**SAUSA300_0651 CHAP domain family, Staphylococcus aureus**

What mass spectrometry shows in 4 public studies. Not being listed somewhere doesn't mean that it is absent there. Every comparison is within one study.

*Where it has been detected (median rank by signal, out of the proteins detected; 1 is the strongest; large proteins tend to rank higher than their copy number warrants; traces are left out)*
* cultured cells  no. 930 of 1600 (2 studies, 780 to 1100)

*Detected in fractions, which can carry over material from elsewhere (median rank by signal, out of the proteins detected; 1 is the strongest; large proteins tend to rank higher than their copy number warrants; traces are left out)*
* cultured cells, culture medium  no. 30 of 950 (2 studies, 1 to 60)

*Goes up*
* Staphylococcus aureus JE2 (MRSA) cultures grown on agar; growth in milk vs growth on bovine serum: quantified only in Milk (n=5)

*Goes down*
* Staphylococcus aureus USA300 Lac (JE2) cells; 6 µM L15 (5 h) vs DMSO: 4.1-fold (n=4)
* Staphylococcus aureus JE2 (MRSA) cultures grown on agar; growth on bovine serum vs growth on BHI: quantified only in BHI (n=5)